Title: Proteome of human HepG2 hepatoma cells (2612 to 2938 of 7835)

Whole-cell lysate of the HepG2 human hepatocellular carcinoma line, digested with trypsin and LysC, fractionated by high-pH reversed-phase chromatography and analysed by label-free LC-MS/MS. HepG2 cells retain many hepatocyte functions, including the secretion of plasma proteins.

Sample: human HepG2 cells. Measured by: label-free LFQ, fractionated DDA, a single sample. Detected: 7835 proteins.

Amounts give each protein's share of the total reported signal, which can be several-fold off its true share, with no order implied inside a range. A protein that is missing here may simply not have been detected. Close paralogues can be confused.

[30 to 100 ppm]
gene,protein name
A8KAL2,Golgin subfamily A member 5
AAR2,Protein AAR2 homolog
ABCC2,ATP-binding cassette sub-family C member 2
ABHD12,Lysophosphatidylserine lipase ABHD12
ABI1,Abl interactor 1
ABT1,Activator of basal transcription 1
ACSF3,"Malonate--CoA ligase ACSF3, mitochondrial"
ACTR1B,Beta-centractin
ADAM10,Disintegrin and metalloproteinase domain-containing protein 10
ADRM1,Proteasomal ubiquitin receptor ADRM1
AGPS,"Alkyldihydroxyacetonephosphate synthase, peroxisomal"
AGXT,Alanine--glyoxylate aminotransferase
AK6,Adenylate kinase isoenzyme 6
ALAD,Delta-aminolevulinic acid dehydratase
ALDH1A3,Retinaldehyde dehydrogenase 3
ALDH1L1,Cytosolic 10-formyltetrahydrofolate dehydrogenase
AMT,"Aminomethyltransferase, mitochondrial"
ANAPC1,Anaphase-promoting complex subunit 1
ANAPC7,Anaphase-promoting complex subunit 7
ANKFY1,Rabankyrin-5
ANKRD28,Serine/threonine-protein phosphatase 6 regulatory ankyrin repeat subunit A
ANKS1A,Ankyrin repeat and SAM domain-containing protein 1A
APP,Amyloid-beta precursor protein
APPL1,DCC-interacting protein 13-alpha
ARGLU1,Arginine and glutamate-rich protein 1
ARIH1,E3 ubiquitin-protein ligase ARIH1
ARL6IP5,PRA1 family protein 3
ARMC6,Armadillo repeat-containing protein 6
ARPC1B,Actin-related protein 2/3 complex subunit 1B
ARRB1,Beta-arrestin-1
ARSL,Arylsulfatase L
ATP6V0D1,V-type proton ATPase subunit d 1
ATP6V1F,V-type proton ATPase subunit F
ATXN2,Ataxin 2
AUP1,Lipid droplet-regulating VLDL assembly factor AUP1
B4DUT2,Protein KRI1 homolog
B7Z6D1,DNA-directed RNA polymerase II subunit RPB3
BACC1,BPTF-associated chromatin complex component 1
BCKDHA,"2-oxoisovalerate dehydrogenase subunit alpha, mitochondrial"
BIRC6,Dual E2 ubiquitin-conjugating enzyme/E3 ubiquitin-protein ligase BIRC6
BRD3,Bromodomain-containing protein 3
BTAF1,TATA-binding protein-associated factor 172
C11orf54,Ester hydrolase C11orf54
C11orf98,Uncharacterized protein C11orf98
C1GALT1,Glycoprotein-N-acetylgalactosamine 3-beta-galactosyltransferase 1
C2orf72,Uncharacterized protein C2orf72
CAPG,Macrophage-capping protein
CAPN7,Calpain-7
CCDC22,Coiled-coil domain-containing protein 22
CCDC25,Coiled-coil domain-containing protein 25
CCDC50,Coiled-coil domain-containing protein 50
CCS,Copper chaperone for superoxide dismutase
CD151,CD151 antigen
CD2BP2,CD2 antigen cytoplasmic tail-binding protein 2
CDIPT,CDP-diacylglycerol--inositol 3-phosphatidyltransferase
CEBPB,CCAAT/enhancer-binding protein beta
CEMIP2,Cell surface hyaluronidase CEMIP2
CHD1,Chromodomain-helicase-DNA-binding protein 1
CHD1L,Chromodomain-helicase-DNA-binding protein 1-like
CHD8,Chromodomain-helicase-DNA-binding protein 8
CHMP5,Charged multivesicular body protein 5
CMC1,COX assembly mitochondrial protein homolog
CNRIP1,CB1 cannabinoid receptor-interacting protein 1
CNTNAP1,Contactin-associated protein 1
COG1,Conserved oligomeric Golgi complex subunit 1
COG3,Conserved oligomeric Golgi complex subunit 3
COG7,Conserved oligomeric Golgi complex subunit 7
COPS7B,COP9 signalosome complex subunit 7b
COQ5,"2-methoxy-6-polyprenyl-1,4-benzoquinol methylase, mitochondrial"
COX7A2L,"Cytochrome c oxidase subunit 7A2-like, mitochondrial"
CP,Ceruloplasmin
CSNK1A1/CSNK1A1L,Casein kinase I isoform alpha
CTR9,RNA polymerase-associated protein CTR9 homolog
CTSH,Pro-cathepsin H
CUL5,Cullin-5
CWF19L1,CWF19-like protein 1
CYP51A1,Lanosterol 14-alpha demethylase
D7RF68,non-specific serine/threonine protein kinase
DBT,"Lipoamide acyltransferase component of branched-chain alpha-keto acid dehydrogenase complex, mitochondrial"
DCP1A,mRNA-decapping enzyme 1A
DCTN4,Dynactin subunit 4
DDX20,Probable ATP-dependent RNA helicase DDX20
DDX41,Probable ATP-dependent RNA helicase DDX41
DDX50,ATP-dependent RNA helicase DDX50
DHX29,ATP-dependent RNA helicase DHX29
DIMT1,Dimethyladenosine transferase
DNAAF5,Dynein axonemal assembly factor 5
DNAJC11,DnaJ homolog subfamily C member 11
DNAJC19,Mitochondrial import inner membrane translocase subunit TIM14
DNAJC2,DnaJ homolog subfamily C member 2
DNMT3A,DNA (cytosine-5)-methyltransferase 3A
DNPH1,5-hydroxymethyl-dUMP N-hydrolase
DST,Dystonin
EIF2B2,Translation initiation factor eIF2B subunit beta
EIF4G3,Eukaryotic translation initiation factor 4 gamma 3
EIPR1,EARP and GARP complex-interacting protein 1
ELP3,Elongator complex protein 3
EMC3,ER membrane protein complex subunit 3
EMC7,Endoplasmic reticulum membrane protein complex subunit 7
EPB41L5,Band 4.1-like protein 5
ERGIC3,Endoplasmic reticulum-Golgi intermediate compartment protein 3
ERLIN1,Erlin-1
EXOC4,Exocyst complex component 4
EXOC7,Exocyst complex component 7
EXOSC2,Exosome complex component RRP4
EXOSC8,Exosome complex component RRP43
EXOSC9,Exosome complex component RRP45
FER,Tyrosine-protein kinase Fer
FKBP15,FK506-binding protein 15
FKBP8,Peptidyl-prolyl cis-trans isomerase
FKBP9,Peptidyl-prolyl cis-trans isomerase FKBP9
FNDC3A,Fibronectin type-III domain-containing protein 3A
FNTA,Protein farnesyltransferase/geranylgeranyltransferase type-1 subunit alpha
FTL,Ferritin light chain
FUCA1,Tissue alpha-L-fucosidase
GAK,Cyclin-G-associated kinase
GAMT,Guanidinoacetate N-methyltransferase
GATAD2A,Transcriptional repressor p66-alpha
GATC,"Glutamyl-tRNA(Gln) amidotransferase subunit C, mitochondrial"
GEMIN4,Gem (Nuclear organelle) associated protein 4
GNAI3,Guanine nucleotide-binding protein G(i) subunit alpha-3
GTF2B,Transcription initiation factor IIB
GTF3C3,General transcription factor 3C polypeptide 3
GTPBP1,GTP-binding protein 1
GTPBP6,Putative GTP-binding protein 6
H3BN98,40S ribosomal protein S15a
HACD2,Very-long-chain (3R)-3-hydroxyacyl-CoA dehydratase 2
HIGD1A,"HIG1 domain family member 1A, mitochondrial"
HLA-C,"HLA class I histocompatibility antigen, C alpha chain"
HOOK1,Protein Hook homolog 1
HOOK3,Protein Hook homolog 3
HTT,Huntingtin
IBA57,"Iron-sulfur cluster assembly factor IBA57, mitochondrial"
IGF1R,Insulin-like growth factor 1 receptor
IMPDH1,Inosine-5'-monophosphate dehydrogenase 1
INF2,Inverted formin-2
INSR,Insulin receptor
INTS1,Integrator complex subunit 1
IPO11,Importin-11
IRF2BPL,Probable E3 ubiquitin-protein ligase IRF2BPL
ISCU,Iron-sulfur cluster assembly enzyme ISCU
ITM2B,Integral membrane protein 2B
IWS1,Protein IWS1 homolog
KDM3B,Lysine-specific demethylase 3B
KIAA1033,KIAA1033 protein
KIAA2013,Uncharacterized protein KIAA2013
KMT2A,Histone-lysine N-methyltransferase 2A
KPNA2,Importin subunit alpha-1
LACTB,"Serine beta-lactamase-like protein LACTB, mitochondrial"
LEMD3,Inner nuclear membrane protein Man1
LGALSL,Galectin-related protein
LIG1,DNA ligase 1
LIN7C,Protein lin-7 homolog C
LPCAT1,Lysophosphatidylcholine acyltransferase 1
LRRC40,Leucine-rich repeat-containing protein 40
LSM12,Protein LSM12
LSM14A,Protein LSM14 homolog A
LSM8,U6 snRNA-associated Sm-like protein LSm8
LSR,Lipolysis-stimulated lipoprotein receptor
LTN1,E3 ubiquitin-protein ligase listerin
LYZ,Lysozyme C
LZIC,Protein LZIC
MAIP1,"m-AAA protease-interacting protein 1, mitochondrial"
MAP2K1,Dual specificity mitogen-activated protein kinase kinase 1
MAP2K4,Dual specificity mitogen-activated protein kinase kinase 4
MAPKAPK5,MAP kinase-activated protein kinase 5
MBOAT7,Membrane-bound acylglycerophosphatidylinositol O-acyltransferase MBOAT7
MCAT,"Malonyl-CoA-acyl carrier protein transacylase, mitochondrial"
MCEE,"Methylmalonyl-CoA epimerase, mitochondrial"
MORF4L1,Mortality factor 4-like protein 1
MRI1,Methylthioribose-1-phosphate isomerase
MRPL14,Large ribosomal subunit protein uL14m
MRPL18,Large ribosomal subunit protein uL18m
MRPL40,Large ribosomal subunit protein mL40
MRPL41,Large ribosomal subunit protein mL41
MRPS15,Small ribosomal subunit protein uS15m
MRPS28,Small ribosomal subunit protein bS1m
MRRF,"Ribosome-recycling factor, mitochondrial"
MT-CO3,Cytochrome c oxidase subunit 3
MTMR12,Myotubularin-related protein 12
MTPAP,"Poly(A) RNA polymerase, mitochondrial"
MXRA7,Matrix-remodeling-associated protein 7
MYO6,Unconventional myosin-VI
NAGK,N-acetyl-D-glucosamine kinase
NAPG,Gamma-soluble NSF attachment protein
NCSTN,Nicastrin
NDUFB1,NADH dehydrogenase [ubiquinone] 1 beta subcomplex subunit 1
NEK9,Serine/threonine-protein kinase Nek9
NELFE,Negative elongation factor E
NEMF,Ribosome quality control complex subunit NEMF
NENF,Neudesin
NFKB2,Nuclear factor NF-kappa-B p100 subunit
NOB1,RNA-binding protein NOB1
NOP53,Ribosome biogenesis protein NOP53
NQO2,Ribosyldihydronicotinamide dehydrogenase [quinone]
NSUN5,28S rRNA (cytosine-C(5))-methyltransferase
NUBPL,Iron-sulfur cluster transfer protein NUBPL
OCLN,Occludin
OGA,Protein O-GlcNAcase
OSBPL8,Oxysterol-binding protein-related protein 8
OXA1L,Mitochondrial inner membrane protein OXA1L
P4HA2,Prolyl 4-hydroxylase subunit alpha-2
PAK1IP1,p21-activated protein kinase-interacting protein 1
PARD3,Partitioning defective 3 homolog
PDXP,Chronophin
PELO,Protein pelota homolog
PHACTR4,Phosphatase and actin regulator 4
PI4KA,Phosphatidylinositol 4-kinase alpha
PIK3R4,Phosphoinositide 3-kinase regulatory subunit 4
PIP4K2C,Phosphatidylinositol 5-phosphate 4-kinase type-2 gamma
PITPNA,Phosphatidylinositol transfer protein alpha isoform
PLBD2,Putative phospholipase B-like 2
PML,Protein PML
PNKP,Bifunctional polynucleotide phosphatase/kinase
PNPLA6,Patatin-like phospholipase domain-containing protein 6
POGLUT3,Protein O-glucosyltransferase 3
POLR1B,DNA-directed RNA polymerase I subunit RPA2
POLR1G,DNA-directed RNA polymerase I subunit RPA34
POLR2E,"DNA-directed RNA polymerases I, II, and III subunit RPABC1"
POLR2L,"DNA-directed RNA polymerases I, II, and III subunit RPABC5"
POTEE,POTE ankyrin domain family member E
PPAN,Suppressor of SWI4 1 homolog
PPFIA1,Liprin-alpha-1
PPFIBP1,Liprin-beta-1
PPIG,Peptidyl-prolyl cis-trans isomerase G
PPIH,Peptidyl-prolyl cis-trans isomerase H
PPM1F,Protein phosphatase 1F
PPP4R1,Serine/threonine-protein phosphatase 4 regulatory subunit 1
PPP4R3A,Serine/threonine-protein phosphatase 4 regulatory subunit 3A
PRKCD,Protein kinase C delta type
PRORP,Mitochondrial ribonuclease P catalytic subunit
PRPF38A,Pre-mRNA-splicing factor 38A
PRPSAP2,Phosphoribosyl pyrophosphate synthase-associated protein 2
PTK2,Focal adhesion kinase 1
PTPN12,Tyrosine-protein phosphatase non-receptor type 12
PUS10,tRNA pseudouridine synthase Pus10
QTRT2,Queuine tRNA-ribosyltransferase accessory subunit 2
RAB32,Ras-related protein Rab-32
RAB8A,Ras-related protein Rab-8A
RABEPK,Rab9 effector protein with kelch motifs
RABGGTB,Geranylgeranyl transferase type-2 subunit beta
RABL6,Rab-like protein 6
RAD23A,UV excision repair protein RAD23 homolog A
RALB,Ras-related protein Ral-B
RBM12B,RNA-binding protein 12B
RBM15,RNA-binding protein 15
RBM22,Pre-mRNA-splicing factor RBM22
RBM34,RNA-binding protein 34
RCC1L,RCC1-like G exchanging factor-like protein
RDH13,Retinol dehydrogenase 13
RELN,Reelin
RGN,Regucalcin
RHOT1,Mitochondrial Rho GTPase
RIF1,Telomere-associated protein RIF1
RIOX2,Ribosomal oxygenase 2
RMC1,Regulator of MON1-CCZ1 complex
ROCK1,Rho-associated protein kinase 1
RPE,Ribulose-phosphate 3-epimerase
RPIA,Ribose-5-phosphate isomerase
RPRD1A,Regulation of nuclear pre-mRNA domain-containing protein 1A
RPRD2,Regulation of nuclear pre-mRNA domain-containing protein 2
RPS19BP1,Active regulator of SIRT1
RRM2B,Ribonucleoside-diphosphate reductase subunit M2 B
RRP8,Ribosomal RNA-processing protein 8
RSF1,Remodeling and spacing factor 1
RSU1,Ras suppressor protein 1
S100A16,Protein S100-A16
SCAF8,SR-related and CTD-associated factor 8
SCLY,Selenocysteine lyase
SCO2,"Protein SCO2 homolog, mitochondrial"
SCYL2,SCY1-like protein 2
SEC11A,Signal peptidase complex catalytic subunit SEC11A
SEPTIN8,Septin-8
SH3BP1,SH3 domain-binding protein 1
SLC25A15,Mitochondrial ornithine transporter 1
SLC5A6,Sodium-dependent multivitamin transporter
SLC7A1,High affinity cationic amino acid transporter 1
SMC6,Structural maintenance of chromosomes protein 6
SQSTM1,Sequestosome-1
SRBD1,S1 RNA-binding domain-containing protein 1
SRGAP2,SLIT-ROBO Rho GTPase-activating protein 2
STAG2,Cohesin subunit SA-2
STAMBP,STAM-binding protein
STK24,Serine/threonine-protein kinase 24
SYNGR2,Synaptogyrin-2
TAP1,Antigen peptide transporter 1
TBC1D13,TBC1 domain family member 13
TBC1D5,TBC1 domain family member 5
TFB2M,"Dimethyladenosine transferase 2, mitochondrial"
TIPRL,TIP41-like protein
TMEM109,Voltage-gated monoatomic cation channel TMEM109
TMEM126A,Transmembrane protein 126A
TMEM165,Putative divalent cation/proton antiporter TMEM165
TMEM245,Transmembrane protein 245
TMEM263,Transmembrane protein 263
TMTC3,Protein O-mannosyl-transferase TMTC3
TNPO2,Transportin-2
TRAPPC3,Trafficking protein particle complex subunit 3
TRMT6,tRNA (adenine(58)-N(1))-methyltransferase non-catalytic subunit TRM6
TRUB1,Pseudouridylate synthase TRUB1
TSG101,Tumor susceptibility gene 101 protein
TTC1,Tetratricopeptide repeat protein 1
TUBGCP2,Gamma-tubulin complex component 2
TUBGCP3,Gamma-tubulin complex component 3
TXLNG,Gamma-taxilin
TXN2,"Thioredoxin, mitochondrial"
TXNDC9,Thioredoxin domain-containing protein 9
UBA5,Ubiquitin-like modifier-activating enzyme 5
UBE4A,Ubiquitin conjugation factor E4 A
UBL4A,Ubiquitin-like protein 4A
UBLCP1,Ubiquitin-like domain-containing CTD phosphatase 1
UFSP2,Ufm1-specific protease 2
VAC14,Protein VAC14 homolog
VAV2,Guanine nucleotide exchange factor VAV2
VCPIP1,Deubiquitinating protein VCPIP1
VRK1,Serine/threonine-protein kinase VRK1
WASHC5,WASH complex subunit 5
XPC,DNA repair protein complementing XP-C cells
XPNPEP1,Xaa-Pro aminopeptidase 1
XPNPEP3,Xaa-Pro aminopeptidase 3
YIPF5,Protein YIPF5
YME1L1,ATP-dependent zinc metalloprotease YME1L1
YTHDF2,YTH domain-containing family protein 2
ZC3H4,Zinc finger CCCH domain-containing protein 4
ZC3HC1,Zinc finger C3HC-type protein 1
ZGPAT,Zinc finger CCCH-type with G patch domain-containing protein
ZNF512,Zinc finger protein 512